Mus musculus Kat8 Histone acetyltransferase KAT8

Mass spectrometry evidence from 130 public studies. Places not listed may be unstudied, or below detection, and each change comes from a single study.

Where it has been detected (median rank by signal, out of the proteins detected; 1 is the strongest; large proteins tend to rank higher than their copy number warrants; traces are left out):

  ovary [rank 710 of 7900 (1 study)]
  microglia [rank 2400 of 7400 (3 studies, 2100 to 2600)]
  small intestine [rank 2500 of 6900 (1 study)]
  B cells [rank 2400 of 6000 (3 studies, 2200 to 2400)]
  bone marrow inflammatory monocytes [rank 2500 of 6700 (1 study)]
  MIN6 cells [rank 2800 of 8300 (1 study)]
  activated CD4+ T cells [rank 2100 of 4600 (2 studies, 1600 to 2700)]
  naive CD8+ T cells [rank 2000 of 4300 (1 study)]
  B16-F10 cells [rank 2700 of 7400 (1 study)]
  neural stem cells [rank 2600 of 6000 (2 studies, 1800 to 3300)]
  spleen B cells [rank 2600 of 5900 (2 studies, 2300 to 3000)]
  spinal cord stem cell cultures [rank 2400 of 4900 (1 study)]
  retinal progenitor cells [rank 2400 of 4700 (1 study)]
  spinal cord macrophages [rank 3300 of 8400 (1 study)]
  hematopoietic progenitor cells [rank 3000 of 6600 (1 study)]
  marginal zone B cells [rank 2600 of 4900 (1 study)]
  mIMCD3 cells [rank 2700 of 5400 (1 study)]
  splenic marginal zone B cells [rank 2600 of 4900 (1 study)]
  activated B cells [rank 3400 of 7800 (2 studies, 3100 to 3600)]
  CGR8 cells [rank 3000 of 6000 (1 study)]
  colon [rank 3700 of 9400 (2 studies, 590 to 6900)]
  pluripotent stem cells [rank 3200 of 7000 (1 study)]
  lung adenocarcinoma cells [rank 2900 of 5500 (1 study)]
  glomerulus [rank 2500 of 4000 (1 study)]
  forebrain excitatory neurons [rank 2700 of 4700 (1 study)]
  embryo head [rank 3400 of 7400 (1 study)]
  round spermatids [rank 3300 of 7000 (1 study)]
  Hepa 1-6 cells [rank 2700 of 4500 (1 study)]
  immortalized bone marrow-derived macrophages [rank 2900 of 5100 (1 study)]
  muscle stem cells [rank 3100 of 5900 (2 studies, 2800 to 3500)]
  CD4+ T cells [rank 3500 of 7100 (5 studies, 1700 to 4100)]
  naive CD4+ T cells [rank 2800 of 4500 (1 study)]
  blood progenitor cells [rank 3800 of 8300 (1 study)]
  blood myeloid cells [rank 3300 of 6000 (1 study)]
  E0771 cells [rank 3400 of 6000 (1 study)]
  hepatoma cells [rank 4000 of 8600 (1 study)]
  embryonic fibroblasts [rank 3800 of 7100 (4 studies, 3300 to 4800)]
  bone marrow pro/pre-B cells [rank 2900 of 4200 (1 study)]
  bone marrow neutrophils [rank 2900 of 4200 (1 study)]
  lymph node T cells [rank 3800 of 7000 (1 study)]
  Th2 cells [rank 3900 of 7200 (2 studies, 3700 to 4000)]
  spermatocytes [rank 3800 of 7000 (1 study)]
  glomeruli [rank 4600 of 9700 (1 study)]
  embryonic stem cells [rank 3800 of 6800 (9 studies, middle half 3300 to 4300)]
  gonadal white adipocytes [rank 4100 of 7600 (1 study)]
  MH22a cells [rank 3700 of 6300 (1 study)]
  NIH-3T3 cells [rank 3900 of 6800 (1 study)]
  spleen [rank 4300 of 8100 (3 studies, 2900 to 5400)]
  CD8+ T cells [rank 4000 of 6900 (9 studies, middle half 3000 to 4200)]
  anterior presomitic mesoderm [rank 4200 of 7500 (1 study)]
  T cells [rank 3800 of 6100 (3 studies, 1700 to 4600)]
  posterior presomitic mesoderm [rank 4200 of 7400 (1 study)]
  cortical neurons [rank 4300 of 7700 (2 studies, 3200 to 5400)]
  testis [rank 4600 of 8600 (3 studies, 2800 to 5500)]
  spermatogonia [rank 4300 of 7300 (1 study)]
  lung [rank 4000 of 6300 (3 studies, 3800 to 4800)]
  primary neurons [rank 4900 of 9200 (1 study)]
  colon epithelial cells [rank 4400 of 7300 (2 studies, 4200 to 4500)]
  MutuDC cells [rank 4200 of 6400 (1 study)]
  IMG microglial cells [rank 4600 of 7800 (2 studies, 3900 to 5200)]
  liver sinusoidal endothelial cells [rank 4200 of 6500 (1 study)]
  cerebellum [rank 4300 of 6800 (2 studies, 3900 to 4800)]
  bone marrow-derived macrophages [rank 4400 of 7000 (2 studies, 3900 to 4900)]
  somites [rank 4600 of 7500 (1 study)]
  liver [rank 4400 of 7000 (11 studies, middle half 3800 to 4900)]
  head [rank 4000 of 5800 (1 study)]
  retina [rank 4500 of 7300 (1 study)]
  thymus [rank 4700 of 7900 (2 studies, 4700 to 4800)]
  ML-1 cells [rank 4400 of 7000 (1 study)]
  kidney [rank 4800 of 7900 (3 studies, 3900 to 5600)]
  brain [rank 5500 of 9700 (2 studies, 5400 to 5600)]
  forebrain [rank 4900 of 7600 (1 study)]
  cultured microglia [rank 4800 of 7000 (1 study)]
  kidney glomerulus [rank 5400 of 8800 (1 study)]
  BV-2 cells [rank 5600 of 8100 (1 study)]
  striatum [rank 6100 of 8800 (1 study)]

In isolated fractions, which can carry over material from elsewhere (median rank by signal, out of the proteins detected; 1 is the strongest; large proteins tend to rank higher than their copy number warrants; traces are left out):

  C2C12 cells, nucleus [rank 1700 of 5800 (1 study)]
  embryonic stem cells, chromatin [rank 2200 of 7900 (1 study)]

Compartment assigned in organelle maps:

  chromatin [kidney]
  nucleus [liver]

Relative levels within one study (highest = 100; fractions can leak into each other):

  microglia 100, cultured microglia 20, BV-2 cells 9
  liver 100, kidney 59, brain 48
  fractions of neural stem cells: nucleus 100, whole 38, cytosol 20

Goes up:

  TRF2ts Trf2-/-;p53-/- mouse embryonic fibroblasts | LB100 vs control shRNA without drug, both after 3 h telomere uncapping at 37 °C | 1.7x (n=3)

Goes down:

  aortic arch of 10-week-old mice (formalin-fixed, paraffin-embedded) | LmnaG609G/G609G progeria (Mmp13+/+) vs wild type | 1.5x (n=5)
  B cells purified from lymph nodes of adult C57BL/6 mice | anti-IgM (40 h) vs naive | 2.4x (n=3)
  B cells purified from lymph nodes of adult C57BL/6 mice | anti-IgM + anti-CD40 (40 h) vs naive | 2.1x (n=3)
  B cells purified from lymph nodes of adult C57BL/6 mice | anti-IgM + anti-CD40 + IL-4 (40 h) vs naive | 1.8x (n=3)
  B cells purified from lymph nodes of adult C57BL/6 mice | anti-IgM + IL-4 (40 h) vs naive | 1.5x (n=3)
  membrane fraction of bone marrow cells from INR leukemic mice co-cultured with bone marrow endothelial cells | Compound 27 Elovl1 inhibitor (7 days) vs vehicle | 1.6x (n=3)
  sorted CD45-intermediate B220-intermediate IgM-negative pro- and pre-B cell precursors from bone marrow of mice | leukemia with heterozygous mutant IL7R vs control pro/pre-B cells | 1.6x (n=3)
  brain of C57BL/6J mice | 4 weeks vs 1 week of age | 2.3x (n=9)
  CD8 T cells from spleen of mice | Ant2 knockout vs wild type | quantified only in Wild type (n=5)
  liver of mice | Coasy ASO vs control ASO, both on CDAHFD | 1.5x (n=6)
  oocyte-like cells (mini-oocytes) induced in culture from mouse embryonic stem cells vs fully grown oocytes collected from ovaries of mice | 4F mini-oocytes (day 21) vs in vivo fully grown oocytes | 2.3x (n=3)
  sorted male germ cells from mouse testis | early diplotene vs late pachytene spermatocytes | 1.7x (n=3)

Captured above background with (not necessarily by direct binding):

  nuclear extracts of mouse embryonic stem cells incubated with beads | Klf2 pull-down vs control pull-down | 2.2x (n=2, technical repeats)

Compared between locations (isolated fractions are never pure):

  Mus musculus | liver vs brain | 2.1x higher (n=2)
  mouse neural stem cells | nucleus vs whole cell input | 2.7x higher (n=4)
  mouse neural stem cells | nucleus vs cytosol | 4.9x higher (n=4)

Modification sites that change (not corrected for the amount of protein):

  T45 phosphorylation (Q9D1P2): mouse Ba/F3 pro-B cells expressing JAK2 | JAK2 V617F vs wild-type JAK2, both untreated | 1.9x higher (n=4)